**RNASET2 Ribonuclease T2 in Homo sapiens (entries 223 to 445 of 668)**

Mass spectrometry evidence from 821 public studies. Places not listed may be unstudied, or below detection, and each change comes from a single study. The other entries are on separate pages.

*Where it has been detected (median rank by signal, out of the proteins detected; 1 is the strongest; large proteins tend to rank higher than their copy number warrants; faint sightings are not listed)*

- liver; rank 2100 of 4900 (15 studies, middle half 1800 to 2300)
- dermal fibroblasts; rank 2300 of 5900 (3 studies, 2200 to 5100)
- QH cells; rank 1800 of 3500 (1 study)
- 2-cell embryo; rank 2400 of 6100 (1 study)
- UT-7 cells; rank 2400 of 5900 (1 study)
- occipital cortex; rank 1900 of 3800 (1 study)
- pleura; rank 2300 of 5500 (1 study)
- neural progenitor cells; rank 2200 of 4600 (2 studies, 830 to 3500)
- pancreatic stroma; rank 2300 of 5300 (1 study)
- amnion; rank 1500 of 2100 (1 study)
- kidney; rank 1800 of 3100 (6 studies, 720 to 2600)
- lung; rank 2700 of 7300 (4 studies, 1600 to 3800)
- bile duct; rank 2200 of 4600 (1 study)
- Calu-3 cells (Homo sapiens with Severe acute respiratory syndrome coronavirus 2); rank 2800 of 7400 (4 studies, 2000 to 3200)
- OV231 cells; rank 2700 of 7200 (1 study)
- BT-474 cells; rank 2500 of 5800 (4 studies, 1200 to 4100)
- RMG-1 cells; rank 1600 of 2500 (1 study)
- lung tumor; rank 2200 of 4700 (3 studies, 2200 to 2700)
- H460 cells; rank 2700 of 6500 (1 study)
- Calu-3 cells; rank 2800 of 7400 (2 studies, 2700 to 3000)
- SW1463 cells; rank 3100 of 8600 (1 study)
- colon organoids; rank 1900 of 3300 (3 studies, 500 to 3500)
- intestinal epithelial cell monolayers; rank 2500 of 5500 (1 study)
- exocrine pancreas parenchyma; rank 2600 of 5900 (1 study)
- MM1 cells; rank 2700 of 6400 (2 studies, 1300 to 4100)
- myocardium; rank 2600 of 6000 (1 study)
- kidney tubular epithelial cells; rank 3200 of 9200 (1 study)
- SK-N-SH cells (Homo sapiens with Severe acute respiratory syndrome coronavirus 2); rank 2300 of 4600 (1 study)
- CD4+ CAR-T cells; rank 2400 of 5100 (1 study)
- cultured adipocytes; rank 2600 of 6000 (1 study)
- prostate cancer cells; rank 3100 of 8400 (2 studies, 2800 to 3500)
- RERF-LC-KJ cells; rank 2000 of 3300 (1 study)
- ileum; rank 2000 of 3500 (1 study)
- Caki-1 cells; rank 2000 of 3400 (1 study)
- lung adenocarcinoma cells; rank 2900 of 7100 (2 studies, 2400 to 3300)
- HFFF2 cells; rank 2800 of 6700 (1 study)
- OPM-2 cells; rank 3100 of 8100 (1 study)
- T cells; rank 2100 of 3700 (3 studies, 1100 to 2300)
- cancer cell lines; rank 2800 of 6600 (1 study)
- 2102Ep cells; rank 2000 of 3200 (1 study)
- ovarian clear cell carcinoma cells; rank 2700 of 6100 (1 study)
- SKM-1 cells; rank 2700 of 6000 (1 study)
- medulloblastoma; rank 3000 of 7200 (1 study)
- ARPE-19 cells; rank 3200 of 8300 (1 study)
- MCF-7 cells; rank 2600 of 5400 (24 studies, middle half 2200 to 3000)
- paraganglioma; rank 2100 of 3500 (1 study)
- exocrine pancreas; rank 2700 of 5800 (2 studies, 2300 to 3100)
- fibroblasts (Homo sapiens with Human betaherpesvirus 5); rank 3000 of 6900 (1 study)
- MelJuSo cells; rank 2900 of 6700 (1 study)
- RPTEC/TERT1 cells; rank 2100 of 3300 (2 studies, 1500 to 2700)
- synovial fibroblasts; rank 2800 of 6000 (1 study)
- HSB-2 cells; rank 2100 of 3300 (1 study)
- glioblastoma tumor; rank 2100 of 3100 (1 study)
- AGS cells; rank 2700 of 5300 (3 studies, 2400 to 3200)
- cholangiocytes; rank 3200 of 7500 (1 study)
- mesenchymal stem cells; rank 3100 of 6900 (2 studies, 2200 to 4000)
- naive pluripotent stem cells; rank 2400 of 4300 (1 study)
- T47D cells; rank 2800 of 5600 (3 studies, 2200 to 4100)
- HEK293T cells; rank 2900 of 5800 (27 studies, middle half 2300 to 3300)
- MKL-1 cells (Homo sapiens with Merkel cell polyomavirus); rank 2400 of 3900 (1 study)
- granulosa cells; rank 2600 of 4600 (2 studies, 2300 to 2800)
- diffuse intrinsic pontine glioma cells; rank 2300 of 3800 (1 study)
- cervical squamous cell carcinoma cells; rank 3000 of 6300 (1 study)
- pancreatic islets; rank 2800 of 5200 (2 studies, 1700 to 3800)
- jejunal mucosa; rank 3000 of 6400 (1 study)
- aortic valve; rank 2400 of 3800 (1 study)
- A375 cells; rank 3400 of 8100 (3 studies, 1800 to 5400)
- T-REx-293 cells; rank 3600 of 8900 (1 study)
- NCI-H660 cells; rank 3700 of 9500 (1 study)
- HEK293 cells; rank 3200 of 7100 (30 studies, middle half 2200 to 4000)
- iPSC-derived midbrain dopaminergic neurons; rank 3200 of 6800 (2 studies, 2600 to 3700)
- Expi293F cells; rank 2200 of 3400 (1 study)
- femoral artery; rank 2400 of 3600 (1 study)
- cancer-associated fibroblasts; rank 3100 of 6400 (1 study)
- urinary bladder; rank 2600 of 4600 (1 study)
- Caco-2 cells (Homo sapiens with Severe acute respiratory syndrome coronavirus 2); rank 3100 of 6100 (2 studies, 1700 to 4500)
- AMO-1 cells; rank 2500 of 3900 (2 studies, 1800 to 3200)
- head and neck squamous cell carcinoma tumor; rank 3800 of 9200 (1 study)
- HCT116 cells; rank 3000 of 5900 (20 studies, middle half 2400 to 3600)
- tonsil; rank 2800 of 5000 (1 study)
- HMy2.C1R cells; rank 3500 of 7700 (1 study)
- oral squamous cell carcinoma; rank 2700 of 4600 (1 study)
- NCI-H929 cells; rank 3700 of 8500 (1 study)
- aortic smooth muscle cells; rank 2900 of 5300 (1 study)
- white matter; rank 2900 of 5200 (2 studies, 2500 to 3300)
- MCF10A cells; rank 3300 of 6800 (6 studies, 1800 to 5100)
- Merkel cell carcinoma xenograft tumor (Homo sapiens with Mus musculus); rank 4200 of 11000 (1 study)
- DLD-1 cells; rank 2500 of 3800 (5 studies, 2000 to 4500)
- iPSC-derived cardiomyocytes; rank 3300 of 6500 (3 studies, 1700 to 4200)
- CD8+ CAR-T cells; rank 3300 of 6400 (1 study)
- lentoid bodies; rank 3900 of 8700 (1 study)
- HMC3 cells; rank 3700 of 8100 (2 studies, 3000 to 4400)
- dental pulp stem cells; rank 2700 of 4400 (1 study)
- adrenal gland; rank 3100 of 5600 (2 studies, 2300 to 3900)
- N/TERT-1 keratinocytes; rank 3400 of 6900 (1 study)
- hESC-derived organoids; rank 3500 of 7200 (1 study)
- H441 cells; rank 3700 of 7700 (2 studies, 3400 to 4000)
- T-ALL cells; rank 3600 of 7500 (1 study)
- colon cancer cells; rank 3300 of 6100 (1 study)
- luminal progenitor cells; rank 3200 of 5800 (1 study)
- NALM-6 cells; rank 3800 of 8100 (1 study)
- GSC456 glioblastoma stem cells; rank 3600 of 7000 (1 study)
- SW480 cells; rank 3600 of 7200 (6 studies, 2800 to 4000)
- breast; rank 3300 of 5900 (1 study)
- endothelial colony forming cells; rank 3900 of 8300 (1 study)
- SNU-423 cells; rank 3500 of 6600 (1 study)
- pancreatic neuroendocrine neoplasm; rank 3600 of 7000 (1 study)
- MDA-MB-231 cells; rank 3400 of 6300 (6 studies, 730 to 5300)
- dermal microvascular endothelial cells; rank 3500 of 6500 (1 study)
- hepatocytes; rank 2900 of 4500 (3 studies, 2300 to 3100)
- lymphoma cell lines; rank 4200 of 9100 (1 study)
- embryonic stem cells; rank 3700 of 7100 (4 studies, 1500 to 4100)
- frontal cortex; rank 3300 of 5500 (2 studies, 2600 to 3900)
- MD55A3 cells; rank 3800 of 7700 (1 study)
- interventricular septum; rank 3200 of 5400 (1 study)
- QBI-293 cells; rank 3700 of 7000 (1 study)
- skull bone marrow; rank 2900 of 4300 (1 study)
- articular chondrocytes; rank 3800 of 7200 (1 study)
- U251 cells; rank 3600 of 6600 (2 studies, 2900 to 4400)
- Burkitt lymphoma tumor; rank 3100 of 4900 (1 study)
- brain; rank 3200 of 5100 (1 study)
- jejunal enterocytes; rank 3600 of 6200 (1 study)
- MDA-MB-231-LM2 cells; rank 3400 of 5600 (1 study)
- SUM159PT cells; rank 3400 of 5600 (1 study)
- LS1034 cells; rank 4100 of 7900 (1 study)
- iPSC-derived astrocytes; rank 3600 of 6100 (2 studies, 2700 to 4500)
- Ramos cells; rank 3800 of 6600 (1 study)
- trophectoderm-like cells; rank 4300 of 8600 (1 study)
- primary hepatocytes; rank 3400 of 5400 (2 studies)
- urothelial cells (Homo sapiens with BK polyomavirus); rank 4100 of 7500 (1 study)
- HAP1 cells; rank 4000 of 7400 (6 studies, 2900 to 4400)
- MOLT-4 cells; rank 3700 of 6100 (1 study)
- urothelial cells; rank 4100 of 7500 (1 study)
- HEK293 Flp-In cells; rank 4300 of 8400 (1 study)
- PC-3 cells; rank 4200 of 7900 (2 studies, 3700 to 4800)
- cerebral organoids; rank 3900 of 6800 (3 studies, 2500 to 4000)
- HFF-1 cells; rank 4100 of 7200 (2 studies, 3500 to 4600)
- TT cells; rank 4300 of 8100 (1 study)
- HFFF2 cells (Homo sapiens with Human betaherpesvirus 5); rank 4000 of 6800 (1 study)
- VCaP cells; rank 3800 of 6300 (2 studies, 3500 to 4200)
- induced pluripotent stem cells; rank 4200 of 7700 (9 studies, middle half 2500 to 5000)
- Caco-2 cells; rank 4000 of 6800 (3 studies, 3600 to 4400)
- transplanted colon organoids; rank 4000 of 6700 (1 study)
- WM239A cells; rank 4100 of 7200 (1 study)
- cardiac organoids; rank 3900 of 6600 (1 study)
- fibroblasts; rank 4100 of 7200 (2 studies, 3100 to 5100)
- fibroblasts (Homo sapiens with human cytomegalovirus); rank 4000 of 6600 (1 study)
- pluripotent stem cells; rank 3700 of 5600 (1 study)
- SCaBER cells; rank 3600 of 5400 (1 study)
- bone marrow mesenchymal stromal cells; rank 3800 of 5800 (1 study)
- SEM cells; rank 4500 of 8100 (1 study)
- BT-20 cells; rank 3900 of 6000 (2 studies, 2700 to 5000)
- SW620 cells; rank 4200 of 7200 (2 studies, 4000 to 4400)
- HT-1080 cells; rank 4600 of 8500 (2 studies, 3600 to 5600)
- SH-SY5Y cells; rank 4500 of 8000 (8 studies, middle half 3900 to 4900)
- A431 cells; rank 4500 of 8000 (2 studies, 3700 to 5400)
- PSN1 cells; rank 4800 of 8900 (1 study)
- OVCAR-3 cells; rank 4700 of 8700 (2 studies, 4100 to 5400)
- Hep3B2.1-7 cells; rank 4100 of 6600 (1 study)
- GP2d cells; rank 4000 of 6200 (1 study)
- liver spheroids; rank 4000 of 5900 (1 study)
- HaCaT cells; rank 4500 of 7500 (4 studies, 2600 to 4500)
- aortic endothelial cells; rank 4800 of 8600 (1 study)
- LS180 cells; rank 5500 of 11000 (1 study)
- KM12SM cells; rank 4300 of 6700 (1 study)
- glioblastoma cells; rank 4500 of 7200 (3 studies, 3400 to 6500)
- lung endothelial cells; rank 4900 of 8500 (1 study)
- skin tumor; rank 4200 of 6500 (1 study)
- HFFF-TERT fibroblasts (Homo sapiens with Human betaherpesvirus 5); rank 4600 of 7800 (1 study)
- RKO cells; rank 4300 of 6600 (2 studies, 3900 to 4600)
- Ewing sarcoma cells; rank 4600 of 7300 (1 study)
- A549 cells; rank 4800 of 8000 (7 studies, 2100 to 5900)
- blood outgrowth endothelial cells; rank 4900 of 8300 (1 study)
- BJ-5ta cells; rank 4300 of 6400 (1 study)
- cardiac endothelial cells; rank 5000 of 8400 (1 study)
- LM2 cells; rank 4600 of 7100 (1 study)
- skin organoid epidermis; rank 4600 of 7100 (1 study)
- HaCaT cells (Homo sapiens with Human alphaherpesvirus 1); rank 4500 of 6600 (1 study)
- Jurkat cells; rank 4800 of 7500 (7 studies, 2900 to 5800)
- HFFF-TERT fibroblasts (Homo sapiens with human cytomegalovirus); rank 4700 of 7300 (1 study)
- Huh7 cells; rank 4800 of 7400 (5 studies, 2500 to 7100)
- RC-K8 cells; rank 5000 of 7800 (1 study)
- MIA PaCa-2 cells; rank 5000 of 7800 (2 studies, 4800 to 5300)
- iPSC-derived dopaminergic neurons; rank 5300 of 8800 (1 study)
- MDA-MB-468 cells; rank 5200 of 8200 (2 studies, 3100 to 7300)
- PANC-1 cells; rank 5400 of 8600 (1 study)
- liver endothelial cells; rank 5500 of 8400 (1 study)
- brain endothelial cells; rank 5600 of 8500 (1 study)
- Flp-In 293 cells; rank 5300 of 7700 (1 study)
- iPSC-derived neural cells; rank 5500 of 8300 (1 study)
- HUVEC; rank 5600 of 8500 (3 studies, 3900 to 6100)
- kidney endothelial cells; rank 5700 of 8500 (1 study)
- SK-MEL-28 cells; rank 6400 of 11000 (1 study)
- U2OS cells; rank 5500 of 8000 (5 studies, 3900 to 5700)
- Flp-In T-REx 293 cells; rank 5700 of 8300 (1 study)
- foreskin fibroblasts; rank 6300 of 9000 (1 study)
- embryoid bodies; rank 6500 of 9500 (1 study)
- 1321N1 cells; rank 7500 of 11000 (1 study)

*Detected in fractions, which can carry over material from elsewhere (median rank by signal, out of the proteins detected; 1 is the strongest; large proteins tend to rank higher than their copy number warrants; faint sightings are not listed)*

- colorectal cancer organoids, culture medium; rank 57 of 3700 (1 study)
- HEK293 cells, culture medium; rank 51 of 2500 (1 study)
- KM12L4a cells, culture medium; rank 69 of 2700 (1 study)
- HEK293T cells, lysosomes; rank 78 of 2700 (1 study)
- HT-29 cells, culture medium; rank 96 of 2200 (1 study)
- K562 cells, lysosomes; rank 150 of 3700 (1 study)
- AsPC-1 cells, culture medium; rank 96 of 1300 (1 study)
- HCC4018 cells, culture medium; rank 130 of 1500 (1 study)
- LS1034 cells, culture medium; rank 250 of 5700 (1 study)
- cerebrospinal fluid, bead-enriched fraction; rank 110 of 880 (1 study)
- COLO 205 cells, culture medium; rank 180 of 2200 (1 study)
- H3255 cells, culture medium; rank 120 of 840 (1 study)
- H1975 cells, culture medium; rank 100 of 640 (1 study)
- Caco-2 cells, culture medium; rank 190 of 2200 (1 study)
- HEK293T cells, culture medium; rank 170 of 1600 (1 study)
- RKO cells, culture medium; rank 210 of 2200 (1 study)
- pancreatic ductal adenocarcinoma cells, secretome; rank 250 of 3100 (1 study)
- THP-1 macrophages, culture medium; rank 160 of 1200 (3 studies, 110 to 320)
- A549 cells, late endosomes (Homo sapiens with Influenza A virus); rank 430 of 7200 (1 study)
- bone marrow mesenchymal stromal cells, culture medium; rank 230 of 1900 (1 study)
- urine, extracellular vesicles; rank 290 of 2800 (2 studies, 260 to 330)
- cerebrospinal fluid, depleted of abundant proteins; rank 150 of 750 (3 studies, 140 to 180)
- 3D bone model, culture medium; rank 270 of 2300 (1 study)
- neutrophils, neutrophil extracellular traps; rank 140 of 640 (1 study)
- THP-1 cells, culture medium; rank 260 of 2000 (1 study)